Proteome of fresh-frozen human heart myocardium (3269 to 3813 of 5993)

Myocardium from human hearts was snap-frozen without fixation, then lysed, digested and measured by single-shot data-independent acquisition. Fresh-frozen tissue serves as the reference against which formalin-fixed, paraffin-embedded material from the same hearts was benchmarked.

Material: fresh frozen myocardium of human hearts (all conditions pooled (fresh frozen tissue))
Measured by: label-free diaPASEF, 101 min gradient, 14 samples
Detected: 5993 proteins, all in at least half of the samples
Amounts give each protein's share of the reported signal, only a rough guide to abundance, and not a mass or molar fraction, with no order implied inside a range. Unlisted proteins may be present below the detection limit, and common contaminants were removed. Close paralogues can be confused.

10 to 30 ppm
gene	name
AAMP	Angio-associated migratory cell protein
AARS2	Alanine--tRNA ligase, mitochondrial
ABCC1	Multidrug resistance-associated protein 1
ABCF2	ATP-binding cassette sub-family F member 2
ABHD12	Lysophosphatidylserine lipase ABHD12
ACE2	Angiotensin-converting enzyme 2
ACOT8	Acyl-coenzyme A thioesterase 8
ACOX3	Peroxisomal acyl-coenzyme A oxidase 3
ADAM10	Disintegrin and metalloproteinase domain-containing protein 10
ADGRL2	Adhesion G protein-coupled receptor L2
ADPRH	ADP-ribosylhydrolase ARH1
AGFG1	Arf-GAP domain and FG repeat-containing protein 1
AGO1	Protein argonaute-1
AGO3	Protein argonaute-3
AIDA	Axin interactor, dorsalization-associated protein
AIF1	Allograft inflammatory factor 1
AIF1L	Allograft inflammatory factor 1-like
AKAP13	A-kinase anchor protein 13
AKAP6	A-kinase anchor protein 6
AKR1B10	Aldo-keto reductase family 1 member B10
AKT1S1	Proline-rich AKT1 substrate 1
ALDH18A1	Delta-1-pyrroline-5-carboxylate synthase
ALG2	Alpha-1,3/1,6-mannosyltransferase ALG2
ALOX5AP	Arachidonate 5-lipoxygenase-activating protein
ANGPTL2	Angiopoietin-related protein 2
ANKMY2	Ankyrin repeat and MYND domain-containing protein 2
AOX1	Aldehyde oxidase
AP3M1	AP-3 complex subunit mu-1
AP3S1	AP-3 complex subunit sigma-1
APOL1	Apolipoprotein L1
APPL2	DCC-interacting protein 13-beta
ARAF	Serine/threonine-protein kinase A-Raf
ARFGEF2	Brefeldin A-inhibited guanine nucleotide-exchange protein 2
ARFIP1	Arfaptin-1
ARHGAP10	Rho GTPase-activating protein 10
ARHGEF17	Rho guanine nucleotide exchange factor 17
ARMCX3	Armadillo repeat-containing X-linked protein 3
ARSA	Arylsulfatase A
ARVCF	Splicing regulator ARVCF
ASCC3	Activating signal cointegrator 1 complex subunit 3
ASPSCR1	Tether containing UBX domain for GLUT4
ATE1	Arginyl-tRNA--protein transferase 1
ATG4A	Cysteine protease ATG4A
ATP2B1	Plasma membrane calcium-transporting ATPase 1
ATP6AP1	V-type proton ATPase subunit S1
ATP8A1	Phospholipid-transporting ATPase IA
ATRN	Attractin
ATXN2	Ataxin-2
ATXN2L	Ataxin-2-like protein
BAG1	BAG family molecular chaperone regulator 1
BAG5	BAG family molecular chaperone regulator 5
BCLAF1	Bcl-2-associated transcription factor 1
BID	BH3-interacting domain death agonist
BIN1	Myc box-dependent-interacting protein 1
BIN3	Bridging integrator 3
BOLA3	BolA-like protein 3
BTD	Biotinidase
BTN3A3	Butyrophilin subfamily 3 member A3
BZW1	eIF5-mimic protein 2
C3orf33	Protein C3orf33
CAMK2G	Calcium/calmodulin-dependent protein kinase type II subunit gamma
CAPG	Macrophage-capping protein
CARD19	Caspase recruitment domain-containing protein 19
CASP7	Caspase-7
CBFB	Core-binding factor subunit beta
CBR3	Carbonyl reductase [NADPH] 3
CCAR2	Cell cycle and apoptosis regulator protein 2
CCDC43	Coiled-coil domain-containing protein 43
CCDC6	Coiled-coil domain-containing protein 6
CCDC93	Coiled-coil domain-containing protein 93
CCNY	Cyclin-Y
CD74	HLA class II histocompatibility antigen gamma chain
CD82	CD82 antigen
CDC42BPA	Serine/threonine-protein kinase MRCK alpha
CDH19	Cadherin-19
CDK4	Cyclin-dependent kinase 4
CELF2	CUGBP Elav-like family member 2
CHD4	Chromodomain-helicase-DNA-binding protein 4
CHI3L1	Chitinase-3-like protein 1
CHMP4A	Charged multivesicular body protein 4a
CHORDC1	Cysteine and histidine-rich domain-containing protein 1
CIAO3	Cytosolic iron-sulfur assembly component 3
CLASP1	CLIP-associating protein 1
CLASP2	CLIP-associating protein 2
CLCC1	Chloride channel CLIC-like protein 1
CLCN3	H(+)/Cl(-) exchange transporter 3
CLEC16A	Protein CLEC16A
CLN8	Protein CLN8
CNPY3	Protein canopy homolog 3
CNPY4	Protein canopy homolog 4
COA1	Cytochrome c oxidase assembly factor 1 homolog
COG4	Conserved oligomeric Golgi complex subunit 4
COLEC12	Collectin-12
COMMD1	COMM domain-containing protein 1
COMMD2	COMM domain-containing protein 2
COMMD3	COMM domain-containing protein 3
COMMD4	COMM domain-containing protein 4
COX19	Cytochrome c oxidase assembly protein COX19
CPNE5	Copine-5
CPSF3	Cleavage and polyadenylation specificity factor subunit 3
CPTP	Ceramide-1-phosphate transfer protein
CSDC2	Cold shock domain-containing protein C2
CSPG4	Chondroitin sulfate proteoglycan 4
CSRP2	Cysteine and glycine-rich protein 2
CSTF2T	Cleavage stimulation factor subunit 2 tau variant
CTSS	Cathepsin S
CXCL12	Stromal cell-derived factor 1
CYBB	NADPH oxidase 2
CYBC1	Cytochrome b-245 chaperone 1
CYRIA	CYFIP-related Rac1 interactor A
DAAM1	Disheveled-associated activator of morphogenesis 1
DAB2	Disabled homolog 2
DAPK3	Death-associated protein kinase 3
DCAF6	DDB1- and CUL4-associated factor 6
DCLK1	Serine/threonine-protein kinase DCLK1
DCTN5	Dynactin subunit 5
DDX21	Nucleolar RNA helicase 2
DDX3Y	ATP-dependent RNA helicase DDX3Y
DDX46	Probable ATP-dependent RNA helicase DDX46
DEGS1	Sphingolipid delta(4)-desaturase DES1
DENND10	DENN domain-containing protein 10
DENND4C	DENN domain-containing protein 4C
DERL1	Derlin-1
DHRS1	Dehydrogenase/reductase SDR family member 1
DHRSX	Polyprenol dehydrogenase
DHX30	ATP-dependent RNA helicase DHX30
DHX36	ATP-dependent DNA/RNA helicase DHX36
DKC1	H/ACA ribonucleoprotein complex subunit DKC1
DNAAF5	Dynein axonemal assembly factor 5
DNAJC10	DnaJ homolog subfamily C member 10
DNAJC30	DnaJ homolog subfamily C member 30, mitochondrial
DNAJC9	DnaJ homolog subfamily C member 9
DOCK9	Dedicator of cytokinesis protein 9
DOK7	Protein Dok-7
DPCD	Protein DPCD
DPH5	Diphthine methyl ester synthase
DPP4	Dipeptidyl peptidase 4
DPY19L1	Protein C-mannosyl-transferase DPY19L1
DPYD	Dihydropyrimidine dehydrogenase [NADP(+)]
DR1	Protein Dr1
EDC4	Enhancer of mRNA-decapping protein 4
EFEMP2	EGF-containing fibulin-like extracellular matrix protein 2
EFR3A	Protein EFR3 homolog A
EIF2B5	Translation initiation factor eIF2B subunit epsilon
EIF4B	Eukaryotic translation initiation factor 4B
EIF4G3	Eukaryotic translation initiation factor 4 gamma 3
EMC7	Endoplasmic reticulum membrane protein complex subunit 7
EMILIN3	EMILIN-3
ENAH	Protein enabled homolog
ENG	Endoglin
EPB41L1	Band 4.1-like protein 1
EPB41L3	Band 4.1-like protein 3
EPS8	Epidermal growth factor receptor kinase substrate 8
ERGIC3	Endoplasmic reticulum-Golgi intermediate compartment protein 3
ERLEC1	Endoplasmic reticulum lectin 1
EXOC5	Exocyst complex component 5
EXOC7	Exocyst complex component 7
F10	Coagulation factor X
F11R	Junctional adhesion molecule A
FASTKD1	FAST kinase domain-containing protein 1, mitochondrial
FASTKD5	FAST kinase domain-containing protein 5, mitochondrial
FBLIM1	Filamin-binding LIM protein 1
FBXO21	F-box only protein 21
FBXO40	F-box only protein 40
FCGRT	IgG receptor FcRn large subunit p51
FDX2	Ferredoxin-2, mitochondrial
FERMT3	Fermitin family homolog 3
FGD4	FYVE, RhoGEF and PH domain-containing protein 4
FGF2	Fibroblast growth factor 2
FHL3	Four and a half LIM domains protein 3
FIG4	Polyphosphoinositide phosphatase
FKBP10	Peptidyl-prolyl cis-trans isomerase FKBP10
FMNL3	Formin-like protein 3
FMR1	Fragile X messenger ribonucleoprotein 1
FOCAD	Focadhesin
FOXRED1	FAD-dependent oxidoreductase domain-containing protein 1
FRMD5	FERM domain-containing protein 5
FRY	Protein furry homolog
GALE	UDP-glucose 4-epimerase
GALNT16	Polypeptide N-acetylgalactosaminyltransferase 16
GATD1	Glutamine amidotransferase-like class 1 domain-containing protein 1
GBA1	Lysosomal acid glucosylceramidase
GBF1	Golgi-specific brefeldin A-resistance guanine nucleotide exchange factor 1
GBP2	Guanylate-binding protein 2
GDE1	Glycerophosphodiester phosphodiesterase 1
GGA1	ADP-ribosylation factor-binding protein GGA1
GIMAP8	GTPase IMAP family member 8
GIPC1	PDZ domain-containing protein GIPC1
GLA	Alpha-galactosidase A
GLRX2	Glutaredoxin-2, mitochondrial
GLYR1	Cytokine-like nuclear factor N-PAC
GMDS	GDP-mannose 4,6 dehydratase
GMPPA	Mannose-1-phosphate guanylyltransferase regulatory subunit alpha
GNB5	Guanine nucleotide-binding protein subunit beta-5
GNG12	Guanine nucleotide-binding protein G(I)/G(S)/G(O) subunit gamma-12
GNPNAT1	Glucosamine 6-phosphate N-acetyltransferase
GOLGA4	Golgin subfamily A member 4
GOSR2	Golgi SNAP receptor complex member 2
GPR89A/GPR89B	Golgi pH regulator A
GSDMD	Gasdermin-D
GSTM4	Glutathione S-transferase Mu 4
GTF2I	General transcription factor II-I
GTPBP10	GTP-binding protein 10
GUCY1B1	Guanylate cyclase soluble subunit beta-1
HAAO	3-hydroxyanthranilate 3,4-dioxygenase
HCFC1	Host cell factor 1
HDAC1	Histone deacetylase 1
HECTD1	E3 ubiquitin-protein ligase HECTD1
HIP1	Huntingtin-interacting protein 1
HLA-DPB1	HLA class II histocompatibility antigen, DP beta 1 chain
HNRNPLL	Heterogeneous nuclear ribonucleoprotein L-like
HOOK3	Protein Hook homolog 3
HPR	Haptoglobin-related protein
HS1BP3	HCLS1-binding protein 3
HSPA13	Heat shock 70 kDa protein 13
HTATIP2	Protein HTATIP2
HTRA1	Serine protease HTRA1
HYCC1	Hyccin
IDI1	Isopentenyl-diphosphate Delta-isomerase 1
IFI35	Interferon-induced 35 kDa protein
IFIT1	Antiviral innate immune response effector IFIT1
IFIT2	Interferon-induced protein with tetratricopeptide repeats 2
IFT25	Intraflagellar transport protein 25 homolog
IFT27	Intraflagellar transport protein 27 homolog
IGBP1	Immunoglobulin-binding protein 1
IGHV2-26	Immunoglobulin heavy variable 2-26
IGHV3-73	Immunoglobulin heavy variable 3-73
IGHV3-9	Immunoglobulin heavy variable 3-9
IGHV6-1	Immunoglobulin heavy variable 6-1
IGKV6-21	Immunoglobulin kappa variable 6-21
IGSF8	Immunoglobulin superfamily member 8
IKBKG	NF-kappa-B essential modulator
IMPACT	Protein IMPACT
IMPDH1	Inosine-5'-monophosphate dehydrogenase 1
INF2	Inverted formin-2
INSR	Insulin receptor
IPO11	Importin-11
IPO9	Importin-9
ISG15	Ubiquitin-like protein ISG15
ITCH	E3 ubiquitin-protein ligase Itchy homolog
ITGB5	Integrin beta-5
JMJD6	Bifunctional arginine demethylase and lysyl-hydroxylase JMJD6
KALRN	Kalirin
KANK1	KN motif and ankyrin repeat domain-containing protein 1
KBTBD11	Kelch repeat and BTB domain-containing protein 11
KCMF1	E3 ubiquitin-protein ligase KCMF1
KCTD10	BTB/POZ domain-containing adapter for CUL3-mediated RhoA degradation protein 3
KDELR1	ER lumen protein-retaining receptor 1
KDELR2	ER lumen protein-retaining receptor 2
KIAA0319L	Dyslexia-associated protein KIAA0319-like protein
KIAA1217	Sickle tail protein homolog
KIF1C	Kinesin-like protein KIF1C
KLC4	Kinesin light chain 4
KLHL22	Kelch-like protein 22
KLHL3	Kelch-like protein 3
KLHL36	Kelch-like protein 36
LARP6	La-related protein 6
LBR	Delta(14)-sterol reductase LBR
LDAH	Lipid droplet-associated hydrolase
LIMA1	LIM domain and actin-binding protein 1
LIN7C	Protein lin-7 homolog C
LIPE	Hormone-sensitive lipase
LMF2	Lipase maturation factor 2
LMOD1	Leiomodin-1
LRSAM1	E3 ubiquitin-protein ligase LRSAM1
LSM1	U6 snRNA-associated Sm-like protein LSm1
LSM5	U6 snRNA-associated Sm-like protein LSm5
LSM6	U6 snRNA-associated Sm-like protein LSm6
LUZP1	Leucine zipper protein 1
LZTFL1	Leucine zipper transcription factor-like protein 1
MAMDC2	MAM domain-containing protein 2
MAP1S	Microtubule-associated protein 1S
MAP4K4	Mitogen-activated protein kinase kinase kinase kinase 4
MAP7D1	MAP7 domain-containing protein 1
MAPT	Microtubule-associated protein tau
MARS2	Methionine--tRNA ligase, mitochondrial
MBLAC2	Acyl-coenzyme A thioesterase MBLAC2
METTL17	Ribosome assembly protein METTL17, mitochondrial
MFSD10	Major facilitator superfamily domain-containing protein 10
MIA3	Transport and Golgi organization protein 1 homolog
MIB2	E3 ubiquitin-protein ligase MIB2
MICAL3	[F-actin]-monooxygenase MICAL3
MINDY1	Ubiquitin carboxyl-terminal hydrolase MINDY-1
MIOS	GATOR2 complex protein MIOS
MLF2	Myeloid leukemia factor 2
MMP9	Matrix metalloproteinase-9
MNDA	Myeloid cell nuclear differentiation antigen
MPRIP	Myosin phosphatase Rho-interacting protein
MRE11	Double-strand break repair protein MRE11
MRM3	rRNA methyltransferase 3, mitochondrial
MRPL10	Large ribosomal subunit protein uL10m
MRPL15	Large ribosomal subunit protein uL15m
MRPL27	Large ribosomal subunit protein bL27m
MRPL48	Large ribosomal subunit protein mL48
MRPL51	Large ribosomal subunit protein mL51
MRPS18C	Small ribosomal subunit protein bS18m
MRPS33	Small ribosomal subunit protein mS33
MST1	Hepatocyte growth factor-like protein
MTARC1	Mitochondrial amidoxime-reducing component 1
MTERF2	Transcription termination factor 2, mitochondrial
MTMR14	Phosphatidylinositol-3,5-bisphosphate 3-phosphatase MTMR14
MTMR6	Phosphatidylinositol-3,5-bisphosphate 3-phosphatase MTMR6
MUL1	Mitochondrial ubiquitin ligase activator of NFKB 1
NAA50	N-alpha-acetyltransferase 50
NBAS	NBAS subunit of NRZ tethering complex
NCALD	Neurocalcin-delta
NCBP1	Nuclear cap-binding protein subunit 1
NCDN	Neurochondrin
NCK2	Cytoplasmic protein NCK2
NDRG3	Protein NDRG3
NECAP1	Adaptin ear-binding coat-associated protein 1
NFKB1	Nuclear factor NF-kappa-B p105 subunit
NHERF1	Na(+)/H(+) exchange regulatory cofactor NHE-RF1
NOS3	Nitric oxide synthase 3
NQO1	NAD(P)H dehydrogenase [quinone] 1
NRDC	Nardilysin
NT5C1A	Cytosolic 5'-nucleotidase 1A
NTAQ1	Protein N-terminal glutamine amidohydrolase
NUDT14	Uridine diphosphate glucose pyrophosphatase NUDT14
NUMB	Protein numb homolog
NUP155	Nuclear pore complex protein Nup155
NUP160	Nuclear pore complex protein Nup160
NUP214	Nuclear pore complex protein Nup214
NUP98	Nuclear pore complex protein Nup98-Nup96
OGDHL	2-oxoglutarate dehydrogenase-like, mitochondrial
OLFML3	Olfactomedin-like protein 3
OPTN	Optineurin
OXNAD1	Oxidoreductase NAD-binding domain-containing protein 1
PACS1	Phosphofurin acidic cluster sorting protein 1
PCDH1	Protocadherin-1
PCM1	Pericentriolar material 1 protein
PCNA	Proliferating cell nuclear antigen
PCOLCE2	Procollagen C-endopeptidase enhancer 2
PDCD4	Programmed cell death protein 4
PDCL3	Phosducin-like protein 3
PDE4DIP	Myomegalin
PDF	Peptide deformylase, mitochondrial
PDGFRB	Platelet-derived growth factor receptor beta
PDS5A	Sister chromatid cohesion protein PDS5 homolog A
PEX11B	Peroxisomal membrane protein 11B
PEX14	Peroxisomal membrane protein PEX14
PGPEP1	Pyroglutamyl-peptidase 1
PIGU	GPI-anchor transamidase component PIGU
PIK3R1	Phosphatidylinositol 3-kinase regulatory subunit alpha
PKIG	cAMP-dependent protein kinase inhibitor gamma
PKN2	Serine/threonine-protein kinase N2
PKP4	Plakophilin-4
PLA2G4C	Cytosolic phospholipase A2 gamma
PLBD2	Putative phospholipase B-like 2
PLCD1	1-phosphatidylinositol 4,5-bisphosphate phosphodiesterase delta-1
PLEKHA2	Pleckstrin homology domain-containing family A member 2
PLEKHA6	Pleckstrin homology domain-containing family A member 6
PLEKHA7	Pleckstrin homology domain-containing family A member 7
PLEKHF1	Pleckstrin homology domain-containing family F member 1
PLIN2	Perilipin-2
PLIN5	Perilipin-5
PLOD1	Procollagen-lysine,2-oxoglutarate 5-dioxygenase 1
PLOD3	Multifunctional procollagen lysine hydroxylase and glycosyltransferase LH3
PLXDC2	Plexin domain-containing protein 2
PLXNB2	Plexin-B2
PMM2	Phosphomannomutase 2
PNPLA8	Calcium-independent phospholipase A2-gamma
POF1B	Protein POF1B
POFUT2	GDP-fucose protein O-fucosyltransferase 2
POGLUT3	Protein O-glucosyltransferase 3
POLR2B	DNA-directed RNA polymerase II subunit RPB2
POLR2C	DNA-directed RNA polymerase II subunit RPB3
POLR2E	DNA-directed RNA polymerases I, II, and III subunit RPABC1
POMGNT2	Protein O-linked-mannose beta-1,4-N-acetylglucosaminyltransferase 2
PPIC	Peptidyl-prolyl cis-trans isomerase C
PPID	Peptidyl-prolyl cis-trans isomerase D
PPP1R2	Protein phosphatase inhibitor 2
PPP1R3A	Protein phosphatase 1 regulatory subunit 3A
PPP3CB	Serine/threonine-protein phosphatase 2B catalytic subunit beta isoform
PPP3CC	Serine/threonine-protein phosphatase 2B catalytic subunit gamma isoform
PPP6R1	Serine/threonine-protein phosphatase 6 regulatory subunit 1
PRKAR1B	cAMP-dependent protein kinase type I-beta regulatory subunit
PRKCA	Protein kinase C alpha type
PROB1	Proline-rich basic protein 1
PRPF6	Pre-mRNA-processing factor 6
PRPSAP1	Phosphoribosyl pyrophosphate synthase-associated protein 1
PSMB9	Proteasome subunit beta type-9
PSMD10	26S proteasome non-ATPase regulatory subunit 10
PTPN12	Tyrosine-protein phosphatase non-receptor type 12
PTPN23	Tyrosine-protein phosphatase non-receptor type 23
PTPN6	Tyrosine-protein phosphatase non-receptor type 6
PTPRG	Receptor-type tyrosine-protein phosphatase gamma
PYCARD	Apoptosis-associated speck-like protein containing a CARD
RAB32	Ras-related protein Rab-32
RABGAP1	Rab GTPase-activating protein 1
RABGGTB	Geranylgeranyl transferase type-2 subunit beta
RABL3	Rab-like protein 3
RABL6	Rab-like protein 6
RAP1GAP2	Rap1 GTPase-activating protein 2
RBBP4	Histone-binding protein RBBP4
RBFA	Putative ribosome-binding factor A, mitochondrial
RBFOX2/RBFOX1	RNA binding protein fox-1 homolog 2
RBM14	RNA-binding protein 14
RBM4	RNA-binding protein 4
RBPMS2	RNA-binding protein with multiple splicing 2
RELCH	RAB11-binding protein RELCH
RGS6	Regulator of G-protein signaling 6
RIPOR1	Rho family-interacting cell polarization regulator 1
RMDN2	Regulator of microtubule dynamics protein 2
RMND1	Required for meiotic nuclear division protein 1 homolog
RNASE1	Ribonuclease pancreatic
RNASE6	Ribonuclease K6
RNF170	E3 ubiquitin-protein ligase RNF170
RPF2	Ribosome production factor 2 homolog
RSL1D1	Ribosomal L1 domain-containing protein 1
RUSF1	RUS family member 1
RWDD1	RWD domain-containing protein 1
SAFB	Scaffold attachment factor B1
SAMD4A	Protein Smaug homolog 1
SCAMP1	Secretory carrier-associated membrane protein 1
SCLY	Selenocysteine lyase
SCN5A	Sodium channel protein type 5 subunit alpha
SCN7A	Sodium channel protein type 7 subunit alpha
SDHAF4	Succinate dehydrogenase assembly factor 4, mitochondrial
SEC63	Translocation protein SEC63 homolog
SELENOI	Ethanolaminephosphotransferase 1
SELENOT	Thioredoxin reductase-like selenoprotein T
SEMA3C	Semaphorin-3C
SENP8	Sentrin-specific protease 8
SEPTIN5	Septin-5
SEPTIN6	Septin-6
SERPINB8	Serpin B8
SERPINE1	Plasminogen activator inhibitor 1
SF3A2	Splicing factor 3A subunit 2
SF3B5	Splicing factor 3B subunit 5
SF3B6	Splicing factor 3B subunit 6
SH3GL1	Endophilin-A2
SH3GL2	Endophilin-A1
SH3KBP1	SH3 domain-containing kinase-binding protein 1
SHOC2	Leucine-rich repeat protein SHOC-2
SIGMAR1	Sigma non-opioid intracellular receptor 1
SIL1	Nucleotide exchange factor SIL1
SLC12A4	Solute carrier family 12 member 4
SLC25A42	Mitochondrial coenzyme A transporter SLC25A42
SLC35B1	Solute carrier family 35 member B1
SLC39A14	Metal cation symporter ZIP14
SLC41A3	Solute carrier family 41 member 3
SLC44A1	Choline transporter-like protein 1
SLC6A6	Sodium- and chloride-dependent taurine transporter
SMAD2	Mothers against decapentaplegic homolog 2
SMARCA2	SWI/SNF-related matrix-associated actin-dependent regulator of chromatin subfamily A member 2
SMARCA5	SWI/SNF-related matrix-associated actin-dependent regulator of chromatin subfamily A member 5
SMARCC2	SWI/SNF complex subunit SMARCC2
SMIM12	Small integral membrane protein 12
SMTNL2	Smoothelin-like protein 2
SMU1	WD40 repeat-containing protein SMU1
SNRPA	U1 small nuclear ribonucleoprotein A
SNRPA1	U2 small nuclear ribonucleoprotein A'
SNX17	Sorting nexin-17
SNX27	Sorting nexin-27
SPAG7	Sperm-associated antigen 7
SPPL2A	Signal peptide peptidase-like 2A
SPRYD7	SPRY domain-containing protein 7
SPTLC1	Serine palmitoyltransferase 1
SRP54	Signal recognition particle subunit SRP54
SRR	Serine racemase
SRSF6	Serine/arginine-rich splicing factor 6
SRXN1	Sulfiredoxin-1
SSRP1	FACT complex subunit SSRP1
ST3GAL1	CMP-N-acetylneuraminate-beta-galactosamide-alpha-2,3-sialyltransferase 1
STAM2	Signal transducing adapter molecule 2
STAMBP	STAM-binding protein
STARD10	START domain-containing protein 10
STK38	Serine/threonine-protein kinase 38
STX18	Syntaxin-18
STX8	Syntaxin-8
SUMF2	Inactive C-alpha-formylglycine-generating enzyme 2
SYNC	Syncoilin
SYNGR1	Synaptogyrin-1
SYNRG	Synergin gamma
TAPBP	Tapasin
TARS3	Threonine--tRNA ligase 2, cytoplasmic
TBC1D24	TBC1 domain family member 24
TBC1D5	TBC1 domain family member 5
TBCC	Tubulin-specific chaperone C
TBCE	Tubulin-specific chaperone E
TBCEL	Tubulin-specific chaperone cofactor E-like protein
TBK1	Serine/threonine-protein kinase TBK1
TBL1XR1	F-box-like/WD repeat-containing protein TBL1XR1
TCERG1	Transcription elongation regulator 1
TES	Testin
TFB2M	Dimethyladenosine transferase 2, mitochondrial
THEM6	Protein THEM6
THRAP3	Thyroid hormone receptor-associated protein 3
THUMPD1	THUMP domain-containing protein 1
TIMM17B	Mitochondrial import inner membrane translocase subunit Tim17-B
TIMP1	Metalloproteinase inhibitor 1
TMEM126B	Complex I assembly factor TMEM126B, mitochondrial
TMEM177	Transmembrane protein 177
TMEM230	Transmembrane protein 230
TMEM263	Transmembrane protein 263
TMEM30A	Cell cycle control protein 50A
TMEM69	Transmembrane protein 69
TNFAIP8	Tumor necrosis factor alpha-induced protein 8
TNPO3	Transportin-3
TOMM7	Mitochondrial import receptor subunit TOM7 homolog
TOR1A	Torsin-1A
TP53BP1	TP53-binding protein 1
TPCN1	Two pore channel protein 1
TPD52L1	Tumor protein D53
TRAM1	Translocating chain-associated membrane protein 1
TRAPPC1	Trafficking protein particle complex subunit 1
TRAPPC11	Trafficking protein particle complex subunit 11
TRAPPC2/TRAPPC2B	Trafficking protein particle complex subunit 2
TRAPPC2L	Trafficking protein particle complex subunit 2-like protein
TRIM16	Tripartite motif-containing protein 16
TSPAN14	Tetraspanin-14
TSPAN9	Tetraspanin-9
TSR2	Pre-rRNA-processing protein TSR2 homolog
TUBG1	Tubulin gamma-1 chain
TWF1	Twinfilin-1
TXNDC9	Thioredoxin domain-containing protein 9
UAP1L1	UDP-N-acetylhexosamine pyrophosphorylase-like protein 1
UBE2R2	Ubiquitin-conjugating enzyme E2 R2
UBL4A	Ubiquitin-like protein 4A
UBL5	Ubiquitin-like protein 5
UBR1	E3 ubiquitin-protein ligase UBR1
UBXN4	UBX domain-containing protein 4
UBXN6	UBX domain-containing protein 6
USP28	Ubiquitin carboxyl-terminal hydrolase 28
USP39	Ubiquitin carboxyl-terminal hydrolase 39
VAMP7	Vesicle-associated membrane protein 7
VIPAS39	Spermatogenesis-defective protein 39 homolog
VPS11	Vacuolar protein sorting-associated protein 11 homolog
VPS26C	Vacuolar protein sorting-associated protein 26C
VPS39	Vam6/Vps39-like protein
VPS41	Vacuolar protein sorting-associated protein 41 homolog
VPS52	Vacuolar protein sorting-associated protein 52 homolog
VTI1A	Vesicle transport through interaction with t-SNAREs homolog 1A
WASF2	Actin-binding protein WASF2
WDR75	WD repeat-containing protein 75
WDR91	WD repeat-containing protein 91
WIPI1	WD repeat domain phosphoinositide-interacting protein 1
WNK1	Serine/threonine-protein kinase WNK1
XPOT	Exportin-T
YIPF5	Protein YIPF5
YOD1	Ubiquitin thioesterase OTU1
YTHDF3	YTH domain-containing family protein 3
YY1	Transcriptional repressor protein YY1
ZC3HAV1	Zinc finger CCCH-type antiviral protein 1